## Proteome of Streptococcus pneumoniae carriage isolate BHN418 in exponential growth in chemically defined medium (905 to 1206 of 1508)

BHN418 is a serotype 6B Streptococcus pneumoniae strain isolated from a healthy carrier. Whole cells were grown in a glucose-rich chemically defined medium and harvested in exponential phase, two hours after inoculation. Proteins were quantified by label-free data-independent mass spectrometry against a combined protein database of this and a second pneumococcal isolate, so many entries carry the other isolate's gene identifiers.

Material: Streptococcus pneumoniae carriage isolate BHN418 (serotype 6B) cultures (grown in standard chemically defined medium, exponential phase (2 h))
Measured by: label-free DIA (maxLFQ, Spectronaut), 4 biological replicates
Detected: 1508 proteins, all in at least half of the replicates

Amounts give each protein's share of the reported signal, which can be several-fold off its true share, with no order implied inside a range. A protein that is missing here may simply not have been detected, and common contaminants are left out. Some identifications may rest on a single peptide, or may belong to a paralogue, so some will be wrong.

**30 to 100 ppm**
BHN100_00003 (hypothetical protein); BHN100_00011 (Antitoxin PezA); BHN100_00034 (hypothetical protein); BHN100_00038 (Glutathione peroxidase BsaA); BHN100_00045 (2-dehydro-3-deoxy-D-gluconate 5-dehydrogenase); BHN100_00048 (PTS system fructose-specific EIIB component); BHN100_00058 (hypothetical protein); BHN100_00061 (hypothetical protein); BHN100_00067 (hypothetical protein); BHN100_00078 (hypothetical protein); BHN100_00101 (NAD kinase); BHN100_00103 (Putative triphosphatase YjbK); BHN100_00107 (DNA gyrase subunit B); BHN100_00111 (3'-5' exonuclease DinG); BHN100_00118 (Folylpolyglutamate synthase); BHN100_00119 (Dihydropteroate synthase); BHN100_00123 (Alcohol dehydrogenase 1); BHN100_00130 (Aminopeptidase PepS); BHN100_00134 (DNA polymerase III PolC-type); BHN100_00136 (hypothetical protein); BHN100_00137 (Regulatory protein RecX); BHN100_00143 (V-type sodium ATPase subunit C); BHN100_00149 (hypothetical protein); BHN100_00159 (Ferredoxin--NADP reductase 2); BHN100_00167 (Energy-dependent translational throttle protein EttA); BHN100_00168 (Ferrous-iron efflux pump FieF); BHN100_00191 (UDP-N-acetylmuramoyl-L-alanyl-D-glutamate--L-lysine ligase); BHN100_00203 (Inosine-5'-monophosphate dehydrogenase).
BHN100_00211 (Alpha-galactosylglucosyldiacylglycerol synthase); BHN100_00214 (DNA primase); BHN100_00229 (ABC transporter ATP-binding protein NatA); BHN100_00251 (Hydroxyethylthiazole kinase); BHN100_00255 (Carbohydrate acetyl esterase/feruloyl esterase); BHN100_00260 (hypothetical protein); BHN100_00276 (hypothetical protein); BHN100_00295 (Thiol-disulfide oxidoreductase ResA); BHN100_00296 (Peptide methionine sulfoxide reductase MsrA/MsrB); BHN100_00298 (Sensor histidine kinase YehU); BHN100_00302 (2-succinyl-6-hydroxy-2,4-cyclohexadiene-1-carboxylate synthase); BHN100_00307 (tRNA dimethylallyltransferase); BHN100_00317 (hypothetical protein); BHN100_00319 (Ribosomal RNA small subunit methyltransferase E); BHN100_00336 (Glucan 1,6-alpha-glucosidase); BHN100_00341 (tRNA pseudouridine synthase A); BHN100_00344 (hypothetical protein); BHN100_00347 (Putative glycosyltransferase CsbB); BHN100_00350 (GTP cyclohydrolase 1 type 2); BHN100_00365 (hypothetical protein); BHN100_00370 (putative metallo-hydrolase); BHN100_00397 (ABC transporter ATP-binding protein YxdL); BHN100_00398 (Leukotoxin export ATP-binding protein LtxB); BHN100_00414 (Homoserine kinase); BHN100_00420 (N-acetylgalactosamine-N,N'-diacetylbacillosaminyl-diphospho-undecaprenol 4-alpha-N-acetylgalactosaminyltransferase); BHN100_00423 (Bifunctional chorismate mutase/prephenate dehydratase); BHN100_00427 (Prephenate dehydrogenase); BHN100_00429 (3-dehydroquinate synthase).
BHN100_00434 (ABC-type transporter ATP-binding protein EcsA); BHN100_00438 (Spermidine/putrescine-binding periplasmic protein); BHN100_00453 (Ribosomal RNA small subunit methyltransferase F); BHN100_00457 (hypothetical protein); BHN100_00459 (hypothetical protein); BHN100_00461 (hypothetical protein); BHN100_00467 (S-adenosylmethionine:tRNA ribosyltransferase-isomerase); BHN100_00493 (hypothetical protein); BHN100_00501 (hypothetical protein); BHN100_00513 (Ribosomal RNA small subunit methyltransferase G); BHN100_00518 (hypothetical protein); BHN100_00525 (hypothetical protein); BHN100_00527 (putative bifunctional oligoribonuclease and PAP phosphatase NrnA); BHN100_00537 (Beta-carbonic anhydrase 1); BHN100_00550 (ATP-dependent helicase/deoxyribonuclease subunit B); BHN100_00551 (ATP-dependent helicase/nuclease subunit A); BHN100_00564 (putative amino acid permease YhdG); BHN100_00590 (Purine nucleoside phosphorylase DeoD-type); BHN100_00595 (Ribosomal RNA small subunit methyltransferase C); BHN100_00598 (Cytidine deaminase); BHN100_00609 (hypothetical protein); BHN100_00611 (Putative DNA repair helicase RadD); BHN100_00613 (Heat-inducible transcription repressor HrcA); BHN100_00622 (hypothetical protein); BHN100_00654 (hypothetical protein); BHN100_00664 (Cystathionine beta-lyase PatB); BHN100_00665 (RNA polymerase-associated protein RapA); BHN100_00694 (Glycerol facilitator-aquaporin gla).
BHN100_00699 (putative ATP-dependent RNA helicase YfmL); BHN100_00707 (hypothetical protein); BHN100_00708 (hypothetical protein); BHN100_00709 (Urocanate reductase); BHN100_00730 (Putative D-alanyl-D-alanine carboxypeptidase); BHN100_00735 (hypothetical protein); BHN100_00740 (Maltose regulon regulatory protein MalI); BHN100_00742 (DNA polymerase III PolC-type); BHN100_00743 (hypothetical protein); BHN100_00774 (50S ribosomal protein L35); BHN100_00786 (hypothetical protein); BHN100_00809 (Ribosomal large subunit pseudouridine synthase B); BHN100_00819 (hypothetical protein); BHN100_00828 (Galactokinase); BHN100_00847 (hypothetical protein); BHN100_00848 (Vitamin B12 import ATP-binding protein BtuD); BHN100_00868 (PTS system cellobiose-specific EIIB component); BHN100_00871 (Arylsulfatase); BHN100_00872 (Formylglycine-generating enzyme); BHN100_00900 (hypothetical protein); BHN100_00936 (Low molecular weight protein-tyrosine-phosphatase YfkJ); BHN100_00938 (Aldehyde-alcohol dehydrogenase); BHN100_00939 (PTS system oligo-beta-mannoside-specific EIIA component); BHN100_00940 (PTS system cellobiose-specific EIIB component); BHN100_00960 (putative ATP-dependent Clp protease ATP-binding subunit); BHN100_00980 (Leucine-rich protein); BHN100_01020 (hypothetical protein); BHN100_01022 (Putative two-component membrane permease complex subunit SMU_746c).
BHN100_01050 (Apulose-4-phosphate transketolase subunit A); BHN100_01060 (V-type proton ATPase subunit E); BHN100_01069 (N-acetylneuraminate lyase); BHN100_01077 (hypothetical protein); BHN100_01079 (Transcription-repair-coupling factor); BHN100_01080 (Peptidyl-tRNA hydrolase); BHN100_01084 (hypothetical protein); BHN100_01085 (hypothetical protein); BHN100_01103 (hypothetical protein); BHN100_01106 (Stage 0 sporulation protein J); BHN100_01108 (Ribosomal RNA large subunit methyltransferase H); BHN100_01118 (hypothetical protein); BHN100_01124 (putative zinc protease); BHN100_01128 (Energy-coupling factor transporter ATP-binding protein EcfA1); BHN100_01129 (Energy-coupling factor transporter ATP-binding protein EcfA2); BHN100_01144 (Arginine decarboxylase); BHN100_01158 (Glutamate 5-kinase 1); BHN100_01161 (Thymidylate kinase); BHN100_01162 (hypothetical protein); BHN100_01174 (PhoH-like protein); BHN100_01190 (Release factor glutamine methyltransferase); BHN100_01192 (Thymidine kinase); BHN100_01200 (Large-conductance mechanosensitive channel); BHN100_01215 (hypothetical protein); BHN100_01218 (Ornithine carbamoyltransferase, catabolic); BHN100_01230 (PTS system fructose-specific EIIB component); BHN100_01235 (Glucitol operon repressor); BHN100_01236 (hypothetical protein).
BHN100_01239 (Transcriptional regulator AdcR); BHN100_01240 (hypothetical protein); BHN100_01259 (Vitamin B12 import ATP-binding protein BtuD); BHN100_01281 (Small ribosomal subunit biogenesis GTPase RsgA); BHN100_01299 (hypothetical protein); BHN100_01305 (Nucleoside diphosphate kinase); BHN100_01313 (tRNA threonylcarbamoyladenosine biosynthesis protein TsaE); BHN100_01323 (DNA repair protein RecN); BHN100_01326 (Farnesyl diphosphate synthase); BHN100_01332 (tRNA pseudouridine synthase B); BHN100_01333 (hypothetical protein); BHN100_01349 (Lactose transport system permease protein LacF); BHN100_01350 (Putative ABC transporter substrate-binding protein YesO); BHN100_01351 (PTS system glucose-specific EIICBA component); BHN100_01352 (Putative N-acetylmannosamine-6-phosphate 2-epimerase); BHN100_01362 (Cephalosporin-C deacetylase); BHN100_01371 (Bacitracin transport ATP-binding protein BcrA); BHN100_01380 (Transcriptional repressor NrdR); BHN100_01381 (HTH-type transcriptional repressor YtrA); BHN100_01391 (HTH-type transcriptional regulator DegA); BHN100_01401 (Ribosomal RNA small subunit methyltransferase B); BHN100_01408 (hypothetical protein); BHN100_01409 (tRNA(Met) cytidine acetate ligase); BHN100_01410 (hypothetical protein); BHN100_01418 (Phosphoglycolate phosphatase); BHN100_01420 (putative MscS family protein YkuT); BHN100_01434 (UDP-N-acetylglucosamine--N-acetylmuramyl-(pentapeptide) pyrophosphoryl-undecaprenol N-acetylglucosamine transferase); BHN100_01455 (Putative NrdI-like protein).
BHN100_01459 (DNA mismatch repair protein MutL); BHN100_01467 (Microcin C7 self-immunity protein MccF); BHN100_01468 (hypothetical protein); BHN100_01472 (Regulatory protein Spx); BHN100_01477 (Folylpolyglutamate synthase); BHN100_01481 (hypothetical protein); BHN100_01483 (hypothetical protein); BHN100_01507 (Protein translocase subunit SecY); BHN100_01526 (Sorbitol operon regulator); BHN100_01530 (Choline trimethylamine-lyase); BHN100_01531 (Fructose-6-phosphate aldolase 1); BHN100_01532 (Glycerol dehydrogenase); BHN100_01539 (Isoprenyl transferase); BHN100_01543 (6-phospho-beta-glucosidase GmuD); BHN100_01548 (putative sugar transferase EpsL); BHN100_01557 (hypothetical protein); BHN100_01582 (Ribosome-binding factor A); BHN100_01587 (hypothetical protein); BHN100_01588 (hypothetical protein); BHN100_01600 (hypothetical protein); BHN100_01605 (hypothetical protein); BHN100_01606 (hypothetical protein); BHN100_01661 (Transcriptional repressor CopY); BHN100_01663 (putative copper-transporting ATPase PacS); BHN100_01676 (HTH-type transcriptional regulator EthR); BHN100_01690 (PTS system glucose-specific EIICBA component); BHN100_01700 (putative ABC transporter ATP-binding protein YbiT); BHN100_01706 (DNA polymerase III subunit tau).
BHN100_01721 (hypothetical protein); BHN100_01723 (putative tRNA sulfurtransferase); BHN100_01728 (Type-1 restriction enzyme R protein); BHN100_01757 (hypothetical protein); BHN100_01764 (hypothetical protein); BHN100_01765 (hypothetical protein); BHN100_01769 (Chromosome partition protein Smc); BHN100_01774 (Arginine transport ATP-binding protein ArtM); BHN100_01788 (Transcriptional regulatory protein WalR); BHN100_01811 (Glycogen synthase); BHN100_01826 (Type-1 restriction enzyme EcoKI specificity protein); BHN100_01836 (hypothetical protein); BHN100_01840 (Adaptive-response sensory-kinase SasA); BHN100_01851 (H(+)/Cl(-) exchange transporter ClcA); BHN100_01855 (Dihydrolipoyllysine-residue acetyltransferase component of pyruvate dehydrogenase complex); BHN100_01857 (Acetoin:2,6-dichlorophenolindophenol oxidoreductase subunit alpha); BHN100_01886 (Undecaprenyl-phosphate 4-deoxy-4-formamido-L-arabinose transferase); BHN100_01891 (hypothetical protein); BHN100_01893 (hypothetical protein); BHN100_01901 (Chromosome partition protein Smc); BHN100_01915 (Phosphoribosylformylglycinamidine synthase); BHN100_01916 (Amidophosphoribosyltransferase); BHN100_01918 (Phosphoribosylglycinamide formyltransferase); BHN100_01930 (hypothetical protein); BHN100_01933 (Putative tagatose-6-phosphate ketose/aldose isomerase); BHN100_01934 (Aldose 1-epimerase); BHN100_01947 (Autolysin); BHN100_01956 (tRNA threonylcarbamoyladenosine biosynthesis protein TsaB).
BHN100_01958 (tRNA N6-adenosine threonylcarbamoyltransferase); BHN100_01976 (Response regulator ArlR); BHN100_01977 (Autolysin); BHN100_01979 (Homoserine kinase); BHN100_01980 (Phosphomevalonate kinase); BHN100_01990 (ATP-dependent RecD-like DNA helicase); BHN100_01991 (Signal peptidase IB); BHN100_01992 (Ribonuclease HIII); BHN100_02012 (Biotin carboxylase); BHN100_02034 (Glutamine transport ATP-binding protein GlnQ); BHN100_02043 (UDP-N-acetylglucosamine 2-epimerase); BHN100_02045 (hypothetical protein); BHN100_02052 (tRNA (guanine-N(1)-)-methyltransferase); BHN100_02063 (Phosphate import ATP-binding protein PstB 3); BHN100_02073 (putative inner membrane transporter YicL); BHN100_02074 (Penicillin-binding protein 1F); BHN100_02091 (IMPACT family member YigZ); BHN418_00124 (hypothetical protein); BHN418_00350 (hypothetical protein); BHN418_00354 (2-[(L-alanin-3-ylcarbamoyl)methyl]-2-hydroxybutanedioate decarboxylase); BHN418_00355 (hypothetical protein); BHN418_00356 (hypothetical protein); BHN418_00501 (hypothetical protein); BHN418_00503 (hypothetical protein); BHN418_00642 (hypothetical protein); BHN418_00887 (hypothetical protein); BHN418_01034 (hypothetical protein); BHN418_01101 (Putative endo-beta-N-acetylglucosaminidase).
BHN418_01181 (Aminoglycoside N(6')-acetyltransferase type 1); BHN418_01268 (hypothetical protein); BHN418_01285 (Transcriptional regulatory protein DegU); BHN418_01373 (Mycothiol acetyltransferase); BHN418_01398 (DNA topoisomerase 1); BHN418_01626 (hypothetical protein); BHN418_01692 (Transketolase); BHN418_01783 (Primosomal protein DnaI); BHN418_01784 (hypothetical protein); BHN418_01829 (UDP-N-acetylglucosamine--peptide N-acetylglucosaminyltransferase GtfA subunit); BHN418_01835 (Glucosyltransferase 3); BHN418_01836 (UDP-N-acetylglucosamine--peptide N-acetylglucosaminyltransferase stabilizing protein GtfB); BHN418_01853 (hypothetical protein).

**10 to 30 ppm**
BHN100_00006 (Putative lipid kinase); BHN100_00035 (hypothetical protein); BHN100_00185 (tRNA1(Val) (adenine(37)-N6)-methyltransferase); BHN100_00196 (Putative glutamine amidotransferase); BHN100_00374 (Manganese ABC transporter substrate-binding lipoprotein); BHN100_00399 (Protease 2); BHN100_00507 (Ultraviolet N-glycosylase/AP lyase); BHN100_00516 (hypothetical protein); BHN100_00526 (Flavodoxin); BHN100_00570 (hypothetical protein); BHN100_00741 (hypothetical protein); BHN100_00829 (Galactose-1-phosphate uridylyltransferase); BHN100_00852 (Catabolite control protein A); BHN100_00896 (hypothetical protein); BHN100_00967 (2-succinylbenzoate--CoA ligase); BHN100_00974 (hypothetical protein); BHN100_00995 (PTS system beta-glucoside-specific EIIBCA component); BHN100_01065 (scyllo-inositol 2-dehydrogenase (NAD(+))); BHN100_01074 (tRNA(Ile)-lysidine synthase); BHN100_01277 (hypothetical protein); BHN100_01288 (Pyruvate formate-lyase-activating enzyme); BHN100_01344 (N-acetylneuraminate lyase); BHN100_01348 (L-arabinose transport system permease protein AraQ); BHN100_01423 (hypothetical protein); BHN100_01439 (hypothetical protein); BHN100_01550 (putative capsular polysaccharide biosynthesis protein YwqC); BHN100_01672 (HTH-type transcriptional activator mta); BHN100_01724 (putative protein YbbA).
BHN100_01737 (hypothetical protein); BHN100_01742 (putative ABC transporter permease YknZ); BHN100_01779 (putative N-acetyltransferase YjaB); BHN100_01799 (6-phospho-beta-galactosidase); BHN100_01847 (hypothetical protein); BHN100_01850 (Ribonuclease HII); BHN100_01957 (N-alpha-acetyltransferase RimI); BHN418_00696 (hypothetical protein); BHN418_01296 (hypothetical protein).